== Neurospora crassa has-1 ATP-dependent RNA helicase has-1 ==

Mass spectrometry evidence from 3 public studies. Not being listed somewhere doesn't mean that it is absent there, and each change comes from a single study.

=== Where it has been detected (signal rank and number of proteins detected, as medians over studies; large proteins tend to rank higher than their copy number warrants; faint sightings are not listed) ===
mycelium — no. 930 of 3600 (1 study)
cultured cells — no. 970 of 3200 (2 studies, 400 to 1500)
conidia — no. 1500 of 3600 (1 study)